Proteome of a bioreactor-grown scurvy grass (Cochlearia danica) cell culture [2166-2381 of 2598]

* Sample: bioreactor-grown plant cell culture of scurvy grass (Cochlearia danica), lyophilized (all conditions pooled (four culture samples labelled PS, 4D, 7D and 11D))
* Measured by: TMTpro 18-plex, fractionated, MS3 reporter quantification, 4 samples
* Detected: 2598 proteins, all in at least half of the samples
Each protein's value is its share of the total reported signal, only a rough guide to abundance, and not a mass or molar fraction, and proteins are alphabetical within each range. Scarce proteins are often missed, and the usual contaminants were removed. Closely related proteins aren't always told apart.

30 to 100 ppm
* Katanin p60 ATPase-containing subunit A1 (AAA1) [Q9SEX2]
* ABC transporter G family member 15 (ABCG15) [Q8RWI9]
* Protein ABCI7, chloroplastic (ABCI7) [Q9LQK7]
* Acetyl-coenzyme A carboxylase carboxyl transferase subunit beta, chloroplastic (accD) [A4QLB5] from Lepidium virginicum
* ADP-ribosylation factor GTPase-activating protein AGD2 (AGD2) [Q9C6C3]
* Probable ADP-ribosylation factor GTPase-activating protein AGD8 (AGD8) [Q8H100]
* Probable ADP-ribosylation factor GTPase-activating protein AGD9 (AGD9) [Q9FIQ0]
* Acetolactate synthase small subunit 1, chloroplastic (AHASS1) [Q93YZ7]
* Aldo-keto reductase family 4 member C11 (AKR4C11) [Q9M338]
* PHD finger protein ALFIN-LIKE 3 (AL3) [Q9M2B4]
* PHD finger protein ALFIN-LIKE 7 (AL7) [Q8LA16]
* Aminoaldehyde dehydrogenase ALDH10A9, peroxisomal (ALDH10A9) [Q9STS1]
* Aldehyde dehydrogenase family 3 member I1, chloroplastic (ALDH3I1) [Q8W033]
* Aldehyde dehydrogenase family 7 member B4 (ALDH7B4) [Q9SYG7]
* Ubiquinol oxidase 1b, mitochondrial (AOX1B) [O23913]
* AP-1 complex subunit mu-1 (AP1M1) [Q9SAC9]
* Anaphase-promoting complex subunit 4 (APC4) [O65418]
* DNA-(apurinic or apyrimidinic site) endonuclease (APE1L) [Q5XF07]
* 5'-adenylylsulfate reductase 3, chloroplastic (APR3) [P92980]
* Auxin response factor 19 (ARF19) [Q8RYC8]
* AT-rich interactive domain-containing protein 4 (ARID4) [Q6NQ79]
* Shaggy-related protein kinase kappa (ASK10) [Q39019]
* Probable methyltransferase PMT8 (At1g04430) [Q940J9]
* Uncharacterized TPR repeat-containing protein At1g05150 (At1g05150) [O23052]
* RNA cytidine acetyltransferase 1 (At1g10490) [Q9XIK4]
* Flavin-containing monooxygenase FMO GS-OX-like 2 (At1g12200) [Q9FWW9]
* Probable protein phosphatase 2C 10 (At1g34750) [Q9S9Z7]
* Probable LRR receptor-like serine/threonine-protein kinase At1g56140 (At1g56140) [C0LGH3]
* Probable elongation factor 1-gamma 2 (At1g57720) [Q9FVT2]
* Methylthioribose-1-phosphate isomerase (At2g05830) [Q9ZUG4]
* UPF0496 protein At2g18630 (At2g18630) [Q56XQ0]
* Probable inactive receptor kinase At2g26730 (At2g26730) [O48788]
* DNA topoisomerase 3-beta (At2g32000) [F4ISQ7]
* Probable receptor-like protein kinase At2g42960 (At2g42960) [Q9SJG2]
* Probable receptor-like protein kinase At2g47060 (At2g47060) [O80719]
* Zinc finger CCCH domain-containing protein 36 (At3g12130) [Q9C7C3]
* Enoyl-[acyl-carrier-protein] reductase, mitochondrial (At3g45770) [Q8LCU7]
* Endoglucanase 17 (At4g02290) [O81416]
* Glucan endo-1,3-beta-glucosidase 5 (At4g31140) [Q9M088]
* Probable methyltransferase PMT12 (At5g06050) [Q9FG39]
* 2-Cys peroxiredoxin BAS1-like, chloroplastic (At5g06290) [Q9C5R8]
* Translation factor GUF1 homolog, mitochondrial (At5g39900) [Q9FLE4]
* Probable protein phosphatase 2C 80 (At5g66720) [Q9LVQ8]
* Chaperone protein dnaJ 13 (ATJ13) [Q39079]
* ATP synthase subunit b, chloroplastic (atpF) [A4QLR9] from Nasturtium officinale
* Amino acid transporter AVT1A (AVT1A) [O80668]
* Lipoamide acyltransferase component of branched-chain alpha-keto acid dehydrogenase complex, mitochondrial (BCE2) [Q9M7Z1]
* Beta-glucosidase 13 (BGLU13) [Q9LU02]
* Serine/threonine-protein kinase BSK3 (BSK3) [Q8W4L3]
* bZIP transcription factor 18 (BZIP18) [O22873]
* Callose synthase 2 (CALS2) [Q9SL03]
* Cathepsin B-like protease 2 (CATHB2) [Q93VC9]
* Cellulose synthase A catalytic subunit 3 [UDP-forming] (CESA3) [Q941L0]
* Calmodulin-interacting protein 111 (CIP111) [Q9LET7]
* Casein kinase 1-like protein 8 (CKL8) [Q9LSX4]
* Cyclin-dependent kinases regulatory subunit 2 (CKS2) [Q9SJJ5]
* Protein CLMP1 (CLMP1) [O48802]
* Chaperone protein ClpD, chloroplastic (CLPD) [P42762]
* COBRA-like protein 8 (COBL8) [Q9LIB6]
* Calcium-dependent protein kinase 26 (CPK26) [Q9SZM3]
* Calcium-dependent protein kinase 5 (CPK5) [Q38871]
* Calcium-dependent protein kinase 6 (CPK6) [Q38872]
* Cysteine-rich receptor-like protein kinase 34 (CRK34) [Q9LDQ3]
* Probable carboxylesterase 11 (CXE11) [Q9LK21]
* Phospholipase A1-Igamma1, chloroplastic (DALL4) [Q941F1]
* Ethylene-insensitive protein 2 (EIN2) [Q9S814]
* Eukaryotic translation initiation factor 5A-2 (ELF5A-2) [Q93VP3]
* GTP-binding protein ERG (ERG) [O82653]
* Electron transfer flavoprotein subunit alpha, mitochondrial (ETFA) [Q9C6I6]
* Expansin-A13 (EXPA13) [Q9M9P0]
* FT-interacting protein 4 (FTIP4) [Q9C8H3]
* Flowering time control protein FY (FY) [Q6NLV4]
* UDP-glucuronate 4-epimerase 3 (GAE3) [O81312]
* UDP-glucuronate 4-epimerase 6 (GAE6) [Q9LIS3]
* AP-1 complex subunit gamma-1 (GAMMA-ADR) [Q84K16]
* Gamma carbonic anhydrase-like 1, mitochondrial (GAMMACAL1) [Q9FMV1]
* Glyceraldehyde-3-phosphate dehydrogenase GAPC1, cytosolic (GAPC1) [P25858]
* Probable galacturonosyltransferase 7 (GAUT7) [Q9ZVI7]
* Guanine nucleotide-binding protein subunit beta (GB1) [P49177]
* Lactoylglutathione lyase GLX1 (GLX1) [O65398]
* Probable phospholipid hydroperoxide glutathione peroxidase 6, mitochondrial (GPX6) [O48646]
* Monothiol glutaredoxin-S17 (GRXS17) [Q9ZPH2]
* Glutathione S-transferase F9 (GSTF9) [O80852]
* Homogentisate 1,2-dioxygenase (HGO) [Q9ZRA2]
* 3-ketoacyl-CoA synthase 13 (HIC) [Q9ZUZ0]
* Hypersensitive-induced response protein 4 (HIR4) [Q9FHM7]
* WD40 repeat-containing protein HOS15 (HOS15) [Q9FN19]
* Heat shock 70 kDa protein 4 (HSP70-4) [Q9LHA8]
* Protein HYPER-SENSITIVITY-RELATED 4 (HSR4) [Q8VZG2]
* E3 ubiquitin-protein ligase BRE1-like 2 (HUB2) [Q9C895]
* Protein INVOLVED IN DE NOVO 2 (IDN2) [Q8VZ79]
* Translation initiation factor IF3-2, chloroplastic (IF3-2) [O82234]
* Indole glucosinolate O-methyltransferase 1 (IGMT1) [Q9LPU5]
* Probable alkaline/neutral invertase B (INVB) [Q9SW48]
* Type II inositol polyphosphate 5-phosphatase 15 (IP5P15) [Q84W55]
* 2-C-methyl-D-erythritol 4-phosphate cytidylyltransferase, chloroplastic (ISPD) [P69834]
* Iron-sulfur cluster assembly protein 2 (ISU2) [Q9MAB6]
* Kinesin-like protein KIN-14M (KIN14M) [P46864]
* Kinesin-like protein KIN-7D, mitochondrial (KIN7D) [Q8W5R5]
* Kinesin-like protein KIN-UA (KINUA) [Q9FZ06]
* Alpha-aminoadipic semialdehyde synthase (LKR/SDH) [Q9SMZ4]
* Lysophospholipid acyltransferase LPEAT1 (LPEAT1) [Q8L7R3]
* RINT1-like protein MAG2 (MAG2) [Q9STU3]
* Monodehydroascorbate reductase 2 (MDAR2) [Q93WJ8]
* Probable mediator of RNA polymerase II transcription subunit 26c (MED26C) [F4KFC7]
* Protein MITOFERRINLIKE 1, chloroplastic (MFL1) [Q9FHX2]
* Protein MEI2-like 1 (ML1) [Q8W4I9]
* Vacuolar fusion protein MON1 homolog (MON1) [Q9SKN1]
* Histone-binding protein MSI1 (MSI1) [O22467]
* UDP-arabinose 4-epimerase 1 (MUR4) [Q9SA77]
* Eukaryotic translation initiation factor NCBP (NCBP) [Q9FK59]
* External alternative NAD(P)H-ubiquinone oxidoreductase B3, mitochondrial (NDB3) [F4JJJ3]
* Nucleoside diphosphate kinase III, chloroplastic/mitochondrial (NDPK3) [O49203]
* NF-X1-type zinc finger protein NFXL1 (NFXL1) [Q9SY59]
* Novel plant SNARE 11 (NPSN11) [Q944A9]
* DNA-directed RNA polymerases II, IV and V subunit 9B (NRPB9B) [Q8L5V0]
* DNA-directed RNA polymerase III subunit 2 (NRPC2) [F4KD38]
* Cysteine synthase (O23733) from Brassica juncea
* O-fucosyltransferase 27 (OFUT27) [Q8GZ81]
* Co-chaperone protein p23-2 (P23-2) [Q6ID70]
* Fructose-1,6-bisphosphatase, cytosolic (P46267) from Brassica napus
* Probable prolyl 4-hydroxylase 8 (P4H8) [F4JNU8]
* Pentatricopeptide repeat-containing protein At4g16390, chloroplastic (P67) [Q8GWE0]
* Probable inactive purple acid phosphatase 1 (PAP1) [Q9LMX4]
* Plasma membrane-associated cation-binding protein 1 (PCAP1) [Q96262]
* Phenylcoumaran benzylic ether reductase 1 (PCBER1) [Q9T030]
* Pachytene checkpoint protein 2 homolog (PCH2) [Q8H1F9]
* Peroxidase 47 (PER47) [Q9SZB9]
* Peroxisomal membrane protein 11D (PEX11D) [O80845]
* Peroxisome biogenesis protein 5 (PEX5) [Q9FMA3]
* ATP-dependent 6-phosphofructokinase 3 (PFK3) [Q94AA4]
* Prohibitin-6, mitochondrial (PHB6) [Q9SIL6]
* Plant intracellular Ras-group-related LRR protein 4 (PIRL4) [Q9SVW8]
* Phospholipase D beta 2 (PLDBETA2) [O23078]
* Malate dehydrogenase 1, peroxisomal (PMDH1) [O82399]
* Polyribonucleotide nucleotidyltransferase 1, chloroplastic (PNP1) [Q8GZQ3]
* Soluble inorganic pyrophosphatase 2 (PPA2) [P21216]
* Phosphopantothenate--cysteine ligase 2 (PPCS2) [Q9LZM3]
* Photosystem I assembly factor PSA3, chloroplastic (PSA3) [Q9M3C6]
* Mitochondrial uncoupling protein 5 (PUMP5) [Q9SJY5]
* Transcription factor Pur-alpha 1 (PURA1) [Q9SKZ1]
* Vesicle-associated protein 4-1 (PVA41) [Q1ECE0]
* Leucine-rich repeat receptor-like tyrosine-protein kinase PXC3 (PXC3) [O22938]
* Abscisic acid receptor PYR1 (PYR1) [O49686]
* Ras-related protein RABB1b (RABB1B) [Q38922]
* Ras-related protein RABD2c (RABD2C) [Q9SEH3]
* Ras-related protein RABF2b (RABF2B) [Q9SN68]
* Ribulose bisphosphate carboxylase large chain (rbcL) [A4QK26] from Arabis hirsuta
* Respiratory burst oxidase homolog protein D (RBOHD) [Q9FIJ0]
* Putative DEAD-box ATP-dependent RNA helicase 29 (RH29) [O49289]
* DEAD-box ATP-dependent RNA helicase 3, chloroplastic (RH3) [Q8L7S8]
* DEAD-box ATP-dependent RNA helicase 30 (RH30) [Q8W4R3]
* DEAD-box ATP-dependent RNA helicase 40 (RH40) [Q9SQV1]
* Ribonuclease III domain-containing protein RNC1, chloroplastic (RNC1) [Q9SZV0]
* Large ribosomal subunit protein bL17c (RPL17) [Q9M385]
* Small ribosomal subunit protein eS1z (RPS3AA) [Q9CAV0]
* 26S proteasome regulatory subunit S10B homolog B (RPT4B) [Q9MAK9]
* Phosphoinositide phosphatase SAC8 (SAC8) [Q96328]
* SUMO-activating enzyme subunit 1A (SAE1A) [Q8VY78]
* 1,4-alpha-glucan-branching enzyme 2-1, chloroplastic/amyloplastic (SBE2.1) [O23647]
* Serine carboxypeptidase-like 40 (SCPL40) [Q0WRX3]
* Protein SEH1 (SEH1) [Q93VR9]
* Paired amphipathic helix protein Sin3-like 3 (SNL3) [O48686]
* Spermine synthase (SPMS) [Q94BN2]
* Serine/threonine-protein kinase SRK2C (SRK2C) [Q9M9E9]
* Serine/threonine-protein kinase SRK2D (SRK2D) [Q39192]
* 3-isopropylmalate dehydratase small subunit 3 (SSU3) [Q9LYT7]
* Nucleoid-associated protein At2g24020, chloroplastic (STIC2) [O82230]
* Probable glycosyltransferase STELLO2 (STL2) [Q9SCN0]
* Sugar transport protein 4 (STP4) [Q39228]
* Serine/threonine-protein kinase STY17 (STY17) [Q8RWL6]
* Serine/threonine-protein kinase STY46 (STY46) [F4JTP5]
* Serine/threonine-protein kinase STY8 (STY8) [O22558]
* SWI/SNF complex subunit SWI3B (SWI3B) [Q84JG2]
* Asparagine--tRNA ligase, cytoplasmic 3 (SYNC3) [Q9SSK1]
* Asparagine--tRNA ligase, chloroplastic/mitochondrial (SYNO) [O48593]
* Syntaxin-22 (SYP22) [P93654]
* Syntaxin-23 (SYP23) [O04378]
* Transcription initiation factor IIB-1 (TFIIB1) [P48512]
* Transmembrane 9 superfamily member 6 (TMN6) [Q9C720]
* Translocase of chloroplast 33, chloroplastic (TOC33) [O23680]
* Thiamine pyrophosphokinase 2 (TPK2) [F4IV16]
* Topless-related protein 3 (TPR3) [Q84JM4]
* UDP-glucose 4-epimerase 2 (UGE2) [Q9T0A7]
* Probable UMP-CMP kinase 1 (UMK1) [Q8VY84]
* Inositol hexakisphosphate and diphosphoinositol-pentakisphosphate kinase VIP1 (VIP1) [F4J8C6]
* Vacuolar protein sorting-associated protein 35B (VPS35B) [F4I0P8]
* Vacuolar protein sorting-associated protein 9A (VPS9A) [Q9LT31]
* LIM domain-containing protein WLIM1 (WLIM1) [Q94JX5]
* Myosin-15 (XI-I) [Q0WPU1]
* General transcription and DNA repair factor IIH helicase subunit XPD (XPD) [Q8W4M7]
* Probable xyloglucan endotransglucosylase/hydrolase protein 18 (XTH18) [Q9M0D2]

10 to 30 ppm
* Anaphase-promoting complex subunit 6 (APC6) [B3DNN5]
* 5'-adenylylsulfate reductase 2, chloroplastic (APR2) [P92981]
* Apyrase 1 (APY1) [Q9SQG2]
* Probable methyltransferase PMT25 (At2g34300) [Q0WT31]
* Nuclear cap-binding protein subunit 2 (CBP20) [Q9XFD1]
* COP9 signalosome complex subunit 7 (CSN7) [Q94JU3]
* Fructose-bisphosphate aldolase 2, chloroplastic (FBA2) [Q944G9]
* Guanylate kinase 1 (GK-1) [P93757]
* Glutamine synthetase, chloroplastic (GLN2) [Q42624] from Brassica napus
* Immune-associated nucleotide-binding protein 9 (IAN9) [F4HT21]
* Probably inactive leucine-rich repeat receptor-like protein kinase IMK2 (IMK2) [Q9SCT4]
* Kinesin-like protein KIN-4C (KIN4C) [F4K0J3]
* Multiple organellar RNA editing factor 5, chloroplastic/mitochondrial (MORF5) [Q9C7Y2]
* Mitogen-activated protein kinase 8 (MPK8) [Q9LM33]
* WD-40 repeat-containing protein MSI5 (MSI5) [Q9SU78]
* Probable amino-acid acetyltransferase NAGS1, chloroplastic (NAGS1) [Q84JF4]
* 3-isopropylmalate dehydrogenase, chloroplastic (P29102) from Brassica napus
* Pyruvate decarboxylase 1 (PDC1) [O82647]
* Phosphoglucomutase, chloroplastic (PGMP) [Q9SCY0]
* Auxin efflux carrier component 4 (PIN4) [Q8RWZ6]
* Plant UBX domain-containing protein 10 (PUX10) [Q9M0N1]
* Ras-related protein RABE1d (RABE1D) [Q9LZD4]
* DEAD-box ATP-dependent RNA helicase 26 (RH26) [Q9FNM7]
* Probable WRKY transcription factor 3 (WRKY3) [Q9ZQ70]